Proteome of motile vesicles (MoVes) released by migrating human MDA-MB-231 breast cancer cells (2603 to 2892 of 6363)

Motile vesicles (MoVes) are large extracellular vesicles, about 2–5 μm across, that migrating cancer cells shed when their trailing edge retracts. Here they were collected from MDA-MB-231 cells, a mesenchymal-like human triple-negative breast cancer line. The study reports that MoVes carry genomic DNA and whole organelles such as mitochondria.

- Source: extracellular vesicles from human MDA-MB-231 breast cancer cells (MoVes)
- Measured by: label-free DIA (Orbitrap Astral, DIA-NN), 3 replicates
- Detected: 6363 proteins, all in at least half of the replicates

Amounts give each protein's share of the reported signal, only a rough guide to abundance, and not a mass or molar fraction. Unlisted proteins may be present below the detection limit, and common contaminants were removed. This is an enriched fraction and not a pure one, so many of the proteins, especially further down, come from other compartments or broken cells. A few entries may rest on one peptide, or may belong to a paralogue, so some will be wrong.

| rank | symbol | name | share (ppm) |
| --- | --- | --- | --- |
| 2603 | RAP1GDS1 | Rap1 GTPase-GDP dissociation stimulator 1 | 33 |
| 2604 | SLC25A36 | Solute carrier family 25 member 36 | 33 |
| 2605 | CSK | Tyrosine-protein kinase CSK | 33 |
| 2606 | ARRDC1 | Arrestin domain-containing protein 1 | 33 |
| 2607 | NDUFC1 | NADH dehydrogenase [ubiquinone] 1 subunit C1, mitochondrial | 33 |
| 2608 | DPP9 | Dipeptidyl peptidase 9 | 33 |
| 2609 | ST3GAL2 | CMP-N-acetylneuraminate-beta-galactosamide-alpha-2,3-sialyltransferase 2 | 33 |
| 2610 | PEA15 | Astrocytic phosphoprotein PEA-15 | 33 |
| 2611 | DIPK2A | Divergent protein kinase domain 2A | 33 |
| 2612 | ELP3 | Elongator complex protein 3 | 33 |
| 2613 | ABHD6 | Monoacylglycerol lipase ABHD6 | 33 |
| 2614 | ZDHHC13 | Palmitoyltransferase ZDHHC13 | 33 |
| 2615 | LAMC2 | Laminin subunit gamma-2 | 33 |
| 2616 | GSK3A | Glycogen synthase kinase-3 alpha | 33 |
| 2617 | ATP13A2 | Polyamine-transporting ATPase 13A2 | 33 |
| 2618 | DNAJC9 | DnaJ homolog subfamily C member 9 | 33 |
| 2619 | MARCKSL1 | MARCKS-related protein | 33 |
| 2620 | TBC1D15 | TBC1 domain family member 15 | 33 |
| 2621 | IL13RA1 | Interleukin-13 receptor subunit alpha-1 | 33 |
| 2622 | SH3GLB2 | Endophilin-B2 | 33 |
| 2623 | CUL5 | Cullin-5 | 33 |
| 2624 | AGRN | Agrin | 33 |
| 2625 | TMEM222 | Transmembrane protein 222 | 32 |
| 2626 | TMEM94 | Transmembrane protein 94 | 32 |
| 2627 | ALG10 | Dol-P-Glc:Glc(2)Man(9)GlcNAc(2)-PP-Dol alpha-1,2-glucosyltransferase | 32 |
| 2628 | SLC25A32 | Solute carrier family 25 member 32 | 32 |
| 2629 | UGDH | UDP-glucose 6-dehydrogenase | 32 |
| 2630 | COQ6 | Ubiquinone biosynthesis monooxygenase COQ6, mitochondrial | 32 |
| 2631 | ABHD17A | Alpha/beta hydrolase domain-containing protein 17A | 32 |
| 2632 | PTPN14 | Tyrosine-protein phosphatase non-receptor type 14 | 32 |
| 2633 | TIMP2 | Metalloproteinase inhibitor 2 | 32 |
| 2634 | CIP2A | Protein CIP2A | 32 |
| 2635 | KCNH2 | Voltage-gated inwardly rectifying potassium channel KCNH2 | 32 |
| 2636 | UBE2C | Ubiquitin-conjugating enzyme E2 C | 32 |
| 2637 | EIF2AK4 | eIF-2-alpha kinase GCN2 | 32 |
| 2638 | IPO11 | Importin-11 | 32 |
| 2639 | NAGLU | Alpha-N-acetylglucosaminidase | 32 |
| 2640 | DOP1B | Protein DOP1B | 32 |
| 2641 | CDIPT | CDP-diacylglycerol--inositol 3-phosphatidyltransferase | 32 |
| 2642 | ACTA2 | Actin, aortic smooth muscle | 32 |
| 2643 | YBX3 | Y-box-binding protein 3 | 32 |
| 2644 | RHOBTB3 | Rho-related BTB domain-containing protein 3 | 32 |
| 2645 | COPS2 | COP9 signalosome complex subunit 2 | 32 |
| 2646 | ILKAP | Integrin-linked kinase-associated serine/threonine phosphatase 2C | 32 |
| 2647 | FASTKD3 | FAST kinase domain-containing protein 3, mitochondrial | 32 |
| 2648 | RPS27 | Small ribosomal subunit protein eS27 | 32 |
| 2649 | PTK2 | Focal adhesion kinase 1 | 32 |
| 2650 | MCOLN1 | Mucolipin-1 | 32 |
| 2651 | DDX1 | ATP-dependent RNA helicase DDX1 | 32 |
| 2652 | PPP5C | Serine/threonine-protein phosphatase 5 | 32 |
| 2653 | NCOA4 | Nuclear receptor coactivator 4 | 32 |
| 2654 | PRORP | Mitochondrial ribonuclease P catalytic subunit | 32 |
| 2655 | SSRP1 | FACT complex subunit SSRP1 | 32 |
| 2656 | NISCH | Nischarin | 32 |
| 2657 | DEK | Protein DEK | 32 |
| 2658 | GLIPR2 | Golgi-associated plant pathogenesis-related protein 1 | 32 |
| 2659 | STC1 | Stanniocalcin-1 | 32 |
| 2660 | TGFB2 | Transforming growth factor beta-2 proprotein | 32 |
| 2661 | NT5C | 5'(3')-deoxyribonucleotidase, cytosolic type | 32 |
| 2662 | FRYL | Protein furry homolog-like | 32 |
| 2663 | LHFPL6 | LHFPL tetraspan subfamily member 6 protein | 32 |
| 2664 | PARP1 | Poly [ADP-ribose] polymerase 1 | 32 |
| 2665 | STXBP1 | Syntaxin-binding protein 1 | 32 |
| 2666 | PATL1 | Protein PAT1 homolog 1 | 32 |
| 2667 | EIF2B1 | Translation initiation factor eIF2B subunit alpha | 32 |
| 2668 | LRRC8D | Volume-regulated anion channel subunit LRRC8D | 32 |
| 2669 | LGALS8 | Galectin-8 | 32 |
| 2670 | PACS1 | Phosphofurin acidic cluster sorting protein 1 | 31 |
| 2671 | AGTPBP1 | Cytosolic carboxypeptidase 1 | 31 |
| 2672 | EPCAM | Epithelial cell adhesion molecule | 31 |
| 2673 | FAM241B | Protein FAM241B | 31 |
| 2674 | NCAPG | Condensin complex subunit 3 | 31 |
| 2675 | SPAG9 | C-Jun-amino-terminal kinase-interacting protein 4 | 31 |
| 2676 | DBNL | Drebrin-like protein | 31 |
| 2677 | GBE1 | 1,4-alpha-glucan-branching enzyme | 31 |
| 2678 | LRRC1 | Leucine-rich repeat-containing protein 1 | 31 |
| 2679 | COMTD1 | Catechol O-methyltransferase domain-containing protein 1 | 31 |
| 2680 | SFPQ | Splicing factor, proline- and glutamine-rich | 31 |
| 2681 | SLC25A15 | Mitochondrial ornithine transporter 1 | 31 |
| 2682 | SLC15A4 | Solute carrier family 15 member 4 | 31 |
| 2683 | MYO9B | Unconventional myosin-IXb | 31 |
| 2684 | MAT2B | Methionine adenosyltransferase 2 subunit beta | 31 |
| 2685 | PLPBP | Pyridoxal phosphate homeostasis protein | 31 |
| 2686 | ADAM8 | Disintegrin and metalloproteinase domain-containing protein 8 | 31 |
| 2687 | DIP2B | Disco-interacting protein 2 homolog B | 31 |
| 2688 | ADK | Adenosine kinase | 31 |
| 2689 | FZD6 | Frizzled-6 | 31 |
| 2690 | MTX3 | Metaxin-3 | 31 |
| 2691 | TWF2 | Twinfilin-2 | 31 |
| 2692 | PRAF2 | PRA1 family protein 2 | 31 |
| 2693 | SIL1 | Nucleotide exchange factor SIL1 | 31 |
| 2694 | ST7 | Suppressor of tumorigenicity 7 protein | 31 |
| 2695 | PTRHD1 | Putative peptidyl-tRNA hydrolase PTRHD1 | 31 |
| 2696 | EPHB4 | Ephrin type-B receptor 4 | 31 |
| 2697 | TNPO2 | Transportin-2 | 31 |
| 2698 | ACP6 | Lysophosphatidic acid phosphatase type 6 | 31 |
| 2699 | RTN4IP1 | NAD(P)H oxidoreductase RTN4IP1, mitochondrial | 31 |
| 2700 | MARCHF5 | E3 ubiquitin-protein ligase MARCHF5 | 31 |
| 2701 | SRP72 | Signal recognition particle subunit SRP72 | 31 |
| 2702 | TMEM126B | Complex I assembly factor TMEM126B, mitochondrial | 31 |
| 2703 | VPS53 | Vacuolar protein sorting-associated protein 53 homolog | 31 |
| 2704 | ECHDC2 | Enoyl-CoA hydratase domain-containing protein 2, mitochondrial | 31 |
| 2705 | GGA1 | ADP-ribosylation factor-binding protein GGA1 | 31 |
| 2706 | COMT | Catechol O-methyltransferase | 31 |
| 2707 | SLC6A9 | Sodium- and chloride-dependent glycine transporter 1 | 31 |
| 2708 | MRPS21 | Small ribosomal subunit protein bS21m | 31 |
| 2709 | CDK5RAP1 | Mitochondrial tRNA methylthiotransferase CDK5RAP1 | 31 |
| 2710 | YIPF3 | Protein YIPF3 | 31 |
| 2711 | STK26 | Serine/threonine-protein kinase 26 | 31 |
| 2712 | P2RX4 | P2X purinoceptor 4 | 31 |
| 2713 | GEMIN4 | Gem-associated protein 4 | 31 |
| 2714 | NASP | Nuclear autoantigenic sperm protein | 31 |
| 2715 | GXYLT1 | Glucoside xylosyltransferase 1 | 31 |
| 2716 | PIGN | GPI ethanolamine phosphate transferase 1 | 31 |
| 2717 | SLCO2A1 | Solute carrier organic anion transporter family member 2A1 | 31 |
| 2718 | BCKDHA | 2-oxoisovalerate dehydrogenase subunit alpha, mitochondrial | 31 |
| 2719 | UBE2E3 | Ubiquitin-conjugating enzyme E2 E3 | 30 |
| 2720 | PTX3 | Pentraxin-related protein PTX3 | 30 |
| 2721 | RHOF | Rho-related GTP-binding protein RhoF | 30 |
| 2722 | RAB12 | Ras-related protein Rab-12 | 30 |
| 2723 | MIEF1 | Mitochondrial ribosome and complex I assembly factor AltMIEF1 | 30 |
| 2724 | ARMC6 | Armadillo repeat-containing protein 6 | 30 |
| 2725 | SLC27A1 | Long-chain fatty acid transport protein 1 | 30 |
| 2726 | FAM210B | Protein FAM210B, mitochondrial | 30 |
| 2727 | TWF1 | Twinfilin-1 | 30 |
| 2728 | DHRS1 | Dehydrogenase/reductase SDR family member 1 | 30 |
| 2729 | AIMP1 | Aminoacyl tRNA synthase complex-interacting multifunctional protein 1 | 30 |
| 2730 | SVIP | Small VCP/p97-interacting protein | 30 |
| 2731 | C6orf120 | UPF0669 protein C6orf120 | 30 |
| 2732 | NAA50 | N-alpha-acetyltransferase 50 | 30 |
| 2733 | MRPL33 | Large ribosomal subunit protein bL33m | 30 |
| 2734 | CCNYL1 | Cyclin-Y-like protein 1 | 30 |
| 2735 | AURKB | Aurora kinase B | 30 |
| 2736 | PCCA | Propionyl-CoA carboxylase alpha chain, mitochondrial | 30 |
| 2737 | NME3 | Nucleoside diphosphate kinase 3 | 30 |
| 2738 | LYRM4 | LYR motif-containing protein 4 | 30 |
| 2739 | TM7SF3 | Transmembrane 7 superfamily member 3 | 30 |
| 2740 | PDK2 | [Pyruvate dehydrogenase (acetyl-transferring)] kinase isozyme 2, mitochondrial | 30 |
| 2741 | GGT5 | Glutathione hydrolase 5 proenzyme | 30 |
| 2742 | DIAPH3 | Protein diaphanous homolog 3 | 30 |
| 2743 | NDUFS6 | NADH dehydrogenase [ubiquinone] iron-sulfur protein 6, mitochondrial | 30 |
| 2744 | LRP8 | Low-density lipoprotein receptor-related protein 8 | 30 |
| 2745 | GLTP | Glycolipid transfer protein | 30 |
| 2746 | ENOPH1 | Enolase-phosphatase E1 | 30 |
| 2747 | SEMA4C | Semaphorin-4C | 30 |
| 2748 | SPART | Spartin | 30 |
| 2749 | PRPS1 | Ribose-phosphate pyrophosphokinase 1 | 30 |
| 2750 | PRKAG1 | 5'-AMP-activated protein kinase subunit gamma-1 | 30 |
| 2751 | QTRT2 | Queuine tRNA-ribosyltransferase accessory subunit 2 | 30 |
| 2752 | RPAP1 | RNA polymerase II-associated protein 1 | 30 |
| 2753 | ATP6V0A4 | V-type proton ATPase 116 kDa subunit a 4 | 30 |
| 2754 | ACAA1 | 3-ketoacyl-CoA thiolase, peroxisomal | 30 |
| 2755 | MARK3 | MAP/microtubule affinity-regulating kinase 3 | 30 |
| 2756 | FSTL1 | Follistatin-related protein 1 | 30 |
| 2757 | TSPAN9 | Tetraspanin-9 | 30 |
| 2758 | APPL1 | DCC-interacting protein 13-alpha | 30 |
| 2759 | PCCB | Propionyl-CoA carboxylase beta chain, mitochondrial | 30 |
| 2760 | UTRN | Utrophin | 30 |
| 2761 | BRK1 | Protein BRICK1 | 30 |
| 2762 | FXR1 | RNA-binding protein FXR1 | 30 |
| 2763 | TLN2 | Talin-2 | 30 |
| 2764 | COPS3 | COP9 signalosome complex subunit 3 | 30 |
| 2765 | CYSTM1 | Cysteine-rich and transmembrane domain-containing protein 1 | 30 |
| 2766 | LOXL4 | Lysyl oxidase homolog 4 | 30 |
| 2767 | PLCD3 | 1-phosphatidylinositol 4,5-bisphosphate phosphodiesterase delta-3 | 30 |
| 2768 | HNRNPDL | Heterogeneous nuclear ribonucleoprotein D-like | 30 |
| 2769 | SLC35A1 | CMP-sialic acid transporter | 30 |
| 2770 | HLA-E | HLA class I histocompatibility antigen, alpha chain E | 30 |
| 2771 | RPL35A | Large ribosomal subunit protein eL33 | 29 |
| 2772 | ILK | Scaffold protein ILK | 29 |
| 2773 | PPP2R1B | Serine/threonine-protein phosphatase 2A 65 kDa regulatory subunit A beta isoform | 29 |
| 2774 | TMEM237 | Transmembrane protein 237 | 29 |
| 2775 | PPP6R1 | Serine/threonine-protein phosphatase 6 regulatory subunit 1 | 29 |
| 2776 | SEC31A | Protein transport protein Sec31A | 29 |
| 2777 | FMNL2 | Formin-like protein 2 | 29 |
| 2778 | TATDN1 | Deoxyribonuclease TATDN1 | 29 |
| 2779 | PSMB2 | Proteasome subunit beta type-2 | 29 |
| 2780 | UBE2Z | Ubiquitin-conjugating enzyme E2 Z | 29 |
| 2781 | CCPG1 | Cell cycle progression protein 1 | 29 |
| 2782 | MRPL40 | Large ribosomal subunit protein mL40 | 29 |
| 2783 | MEST | Mesoderm-specific transcript homolog protein | 29 |
| 2784 | CGAS | Cyclic GMP-AMP synthase | 29 |
| 2785 | ENTPD3 | Ectonucleoside triphosphate diphosphohydrolase 3 | 29 |
| 2786 | HINT1 | Adenosine 5'-monophosphoramidase HINT1 | 29 |
| 2787 | NUBPL | Iron-sulfur cluster transfer protein NUBPL | 29 |
| 2788 | TXN2 | Thioredoxin, mitochondrial | 29 |
| 2789 | AFG2A | ATPase family gene 2 protein homolog A | 29 |
| 2790 | RGS19 | Regulator of G-protein signaling 19 | 29 |
| 2791 | HSD17B7 | 3-keto-steroid reductase/17-beta-hydroxysteroid dehydrogenase 7 | 29 |
| 2792 | COMMD5 | COMM domain-containing protein 5 | 29 |
| 2793 | DPY19L3 | Protein C-mannosyl-transferase DPY19L3 | 29 |
| 2794 | TRIP13 | Pachytene checkpoint protein 2 homolog | 29 |
| 2795 | SGCE | Epsilon-sarcoglycan | 29 |
| 2796 | APEX1 | DNA repair nuclease/redox regulator APEX1 | 29 |
| 2797 | SMPD1 | Sphingomyelin phosphodiesterase | 29 |
| 2798 | SLC41A2 | Solute carrier family 41 member 2 | 29 |
| 2799 | RETSAT | All-trans-retinol 13,14-reductase | 29 |
| 2800 | STARD3 | StAR-related lipid transfer protein 3 | 29 |
| 2801 | WDR48 | WD repeat-containing protein 48 | 29 |
| 2802 | TYSND1 | Peroxisomal leader peptide-processing protease | 29 |
| 2803 | CEP55 | Centrosomal protein of 55 kDa | 29 |
| 2804 | DNAJC15 | DnaJ homolog subfamily C member 15 | 29 |
| 2805 | FKRP | Ribitol 5-phosphate transferase FKRP | 29 |
| 2806 | USP12 | Ubiquitin carboxyl-terminal hydrolase 12 | 29 |
| 2807 | PRCP | Lysosomal Pro-X carboxypeptidase | 29 |
| 2808 | SLC29A3 | Equilibrative nucleoside transporter 3 | 29 |
| 2809 | IGFBP3 | Insulin-like growth factor-binding protein 3 | 29 |
| 2810 | GFM2 | Ribosome-releasing factor 2, mitochondrial | 29 |
| 2811 | NEDD8 | Ubiquitin-like protein NEDD8 | 29 |
| 2812 | VWA8 | von Willebrand factor A domain-containing protein 8 | 29 |
| 2813 | DRG1 | Developmentally-regulated GTP-binding protein 1 | 29 |
| 2814 | LRP1 | Prolow-density lipoprotein receptor-related protein 1 | 29 |
| 2815 | XPR1 | Solute carrier family 53 member 1 | 29 |
| 2816 | TMOD3 | Tropomodulin-3 | 29 |
| 2817 | VAMP7 | Vesicle-associated membrane protein 7 | 29 |
| 2818 | CNOT1 | CCR4-NOT transcription complex subunit 1 | 29 |
| 2819 | DERA | Deoxyribose-phosphate aldolase | 29 |
| 2820 | ZW10 | Centromere/kinetochore protein zw10 homolog | 29 |
| 2821 | DNAJB14 | DnaJ homolog subfamily B member 14 | 29 |
| 2822 | FAR1 | Fatty acyl-CoA reductase 1 | 29 |
| 2823 | ELAVL1 | ELAV-like protein 1 | 29 |
| 2824 | TRMU | Mitochondrial tRNA-specific 2-thiouridylase 1 | 29 |
| 2825 | STAT3 | Signal transducer and activator of transcription 3 | 29 |
| 2826 | SWAP70 | Switch-associated protein 70 | 29 |
| 2827 | COX11 | Cytochrome c oxidase assembly protein COX11, mitochondrial | 29 |
| 2828 | CTDSP1 | Carboxy-terminal domain RNA polymerase II polypeptide A small phosphatase 1 | 29 |
| 2829 | SRGAP2 | SLIT-ROBO Rho GTPase-activating protein 2 | 29 |
| 2830 | CD58 | Lymphocyte function-associated antigen 3 | 29 |
| 2831 | RPL32 | Large ribosomal subunit protein eL32 | 28 |
| 2832 | DHRS4 | Dehydrogenase/reductase SDR family member 4 | 28 |
| 2833 | RIPK1 | Receptor-interacting serine/threonine-protein kinase 1 | 28 |
| 2834 | SLC39A10 | Zinc transporter ZIP10 | 28 |
| 2835 | TOP2A | DNA topoisomerase 2-alpha | 28 |
| 2836 | PIP4K2C | Phosphatidylinositol 5-phosphate 4-kinase type-2 gamma | 28 |
| 2837 | MRPL34 | Large ribosomal subunit protein bL34m | 28 |
| 2838 | POMT2 | Protein O-mannosyl-transferase 2 | 28 |
| 2839 | FCGRT | IgG receptor FcRn large subunit p51 | 28 |
| 2840 | F10 | Coagulation factor X | 28 |
| 2841 | ABHD17B | Alpha/beta hydrolase domain-containing protein 17B | 28 |
| 2842 | IGSF3 | Immunoglobulin superfamily member 3 | 28 |
| 2843 | SELENOK | Selenoprotein K | 28 |
| 2844 | TP53BP2 | Apoptosis-stimulating of p53 protein 2 | 28 |
| 2845 | CMIP | C-Maf-inducing protein | 28 |
| 2846 | LARP1 | La-related protein 1 | 28 |
| 2847 | GCA | Grancalcin | 28 |
| 2848 | BSCL2 | Seipin | 28 |
| 2849 | LPCAT2 | Lysophosphatidylcholine acyltransferase 2 | 28 |
| 2850 | GCNT2 | N-acetyllactosaminide beta-1,6-N-acetylglucosaminyl-transferase | 28 |
| 2851 | PYROXD2 | Pyridine nucleotide-disulfide oxidoreductase domain-containing protein 2 | 28 |
| 2852 | SLC25A38 | Mitochondrial glycine transporter | 28 |
| 2853 | NSUN2 | RNA cytosine C(5)-methyltransferase NSUN2 | 28 |
| 2854 | FNTA | Protein farnesyltransferase/geranylgeranyltransferase type-1 subunit alpha | 28 |
| 2855 | DYNC1LI2 | Cytoplasmic dynein 1 light intermediate chain 2 | 28 |
| 2856 | MRPL18 | Large ribosomal subunit protein uL18m | 28 |
| 2857 | RPS7 | Small ribosomal subunit protein eS7 | 28 |
| 2858 | DNAJC30 | DnaJ homolog subfamily C member 30, mitochondrial | 28 |
| 2859 | PALLD | Palladin | 28 |
| 2860 | ARHGEF7 | Rho guanine nucleotide exchange factor 7 | 28 |
| 2861 | QRSL1 | Glutamyl-tRNA(Gln) amidotransferase subunit A, mitochondrial | 28 |
| 2862 | CYB561 | Transmembrane ascorbate-dependent reductase CYB561 | 28 |
| 2863 | GSDMD | Gasdermin-D | 28 |
| 2864 | EIF3J | Eukaryotic translation initiation factor 3 subunit J | 28 |
| 2865 | STIM1 | Stromal interaction molecule 1 | 28 |
| 2866 | TXLNA | Alpha-taxilin | 28 |
| 2867 | DNAJC7 | DnaJ homolog subfamily C member 7 | 28 |
| 2868 | CEP250 | Centrosome-associated protein CEP250 | 28 |
| 2869 | MTG2 | Mitochondrial ribosome-associated GTPase 2 | 28 |
| 2870 | ARHGAP23 | Rho GTPase-activating protein 23 | 28 |
| 2871 | SRP68 | Signal recognition particle subunit SRP68 | 28 |
| 2872 | CHST11 | Carbohydrate sulfotransferase 11 | 28 |
| 2873 | BNIP1 | Vesicle transport protein SEC20 | 28 |
| 2874 | TUBGCP3 | Gamma-tubulin complex component 3 | 28 |
| 2875 | SLC25A16 | Solute carrier family 25 member 16 | 28 |
| 2876 | CRKL | Crk-like protein | 28 |
| 2877 | CYBRD1 | Plasma membrane ascorbate-dependent reductase CYBRD1 | 28 |
| 2878 | GCAT | 2-amino-3-ketobutyrate coenzyme A ligase, mitochondrial | 28 |
| 2879 | CLIP1 | CAP-Gly domain-containing linker protein 1 | 28 |
| 2880 | MOSPD2 | Motile sperm domain-containing protein 2 | 28 |
| 2881 | CPNE8 | Copine-8 | 28 |
| 2882 | DHTKD1 | 2-oxoadipate dehydrogenase complex component E1 | 28 |
| 2883 | UGGT2 | UDP-glucose:glycoprotein glucosyltransferase 2 | 27 |
| 2884 | PPP1R7 | Protein phosphatase 1 regulatory subunit 7 | 27 |
| 2885 | P3H2 | Prolyl 3-hydroxylase 2 | 27 |
| 2886 | TSKU | Tsukushi | 27 |
| 2887 | SUMO1 | Small ubiquitin-related modifier 1 | 27 |
| 2888 | CBFB | Core-binding factor subunit beta | 27 |
| 2889 | ME1 | NADP-dependent malic enzyme | 27 |
| 2890 | NRBP1 | Nuclear receptor-binding protein | 27 |
| 2891 | TMEM186 | Transmembrane protein 186 | 27 |
| 2892 | PSMB8 | Proteasome subunit beta type-8 | 27 |